PDZ domain-containing protein 4 (Pdzd4), Mus musculus

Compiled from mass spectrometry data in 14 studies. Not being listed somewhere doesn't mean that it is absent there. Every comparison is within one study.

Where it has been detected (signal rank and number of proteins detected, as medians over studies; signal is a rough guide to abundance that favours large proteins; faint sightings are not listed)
- embryonic stem cells [rank 2700 of 5000 (5 studies, 810 to 4400)]
- brain [rank 4900 of 8400 (2 studies, 4100 to 5800)]
- striatum [rank 5700 of 8800 (1 study)]

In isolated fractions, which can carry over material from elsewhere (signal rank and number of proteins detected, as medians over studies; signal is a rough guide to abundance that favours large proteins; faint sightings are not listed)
- bone marrow, membranes [rank 1100 of 8500 (1 study)]

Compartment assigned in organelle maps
- plasma membrane (UniProt gives cytoplasm and cell cortex) [E14TG2a cells]

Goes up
- mouse embryonic stem cell-derived gastruloids | 48 h vs 0 h | 3.4× (n=3)

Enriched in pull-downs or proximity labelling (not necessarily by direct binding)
- biotinylated proteins captured from hippocampal CA1 pyramidal neurons of mice | PSD95 intrabody-TurboID vs control TurboID, wild-type mice, 1 month | 2.4× (n=4)
- biotinylated proteins captured from hippocampal CA1 pyramidal neurons of mice | PSD95 intrabody-TurboID vs control TurboID | 2.3× (n=4)

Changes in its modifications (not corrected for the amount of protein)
- S255 phosphorylation (Q9QY39): mouse embryonic stem cells (E14TG2a) differentiated towards epiblast-like cells | 72 h of epiblast-like cell induction vs untreated | 3.1× higher (n=4)
- S278 phosphorylation (UID44606): mouse IB10 embryonic stem cells | 0.1 Gy X-rays vs unirradiated, 0.5 h after irradiation | 2.1× higher (n=6)
- S278 phosphorylation (UID44606): mouse IB10 embryonic stem cells | 1 Gy X-rays vs unirradiated, 0.5 h after irradiation | 2.6× higher (n=6)
- S278 phosphorylation (UID44606): mouse IB10 embryonic stem cells | 1 Gy X-rays vs unirradiated, 4 h after irradiation | 2.5× higher (n=6)
- S525 phosphorylation (Q9QY39): mouse embryonic stem cells (E14TG2a) differentiated towards epiblast-like cells | 72 h of epiblast-like cell induction vs untreated | quantified only in 72 h (n=4)
- S528 phosphorylation (Q9QY39): mouse embryonic stem cells (E14TG2a) differentiated towards epiblast-like cells | 24 h of epiblast-like cell induction vs untreated | 57× higher (n=4)
- S528 phosphorylation (Q9QY39): mouse embryonic stem cells (E14TG2a) differentiated towards epiblast-like cells | 72 h of epiblast-like cell induction vs untreated | 11× higher (n=4)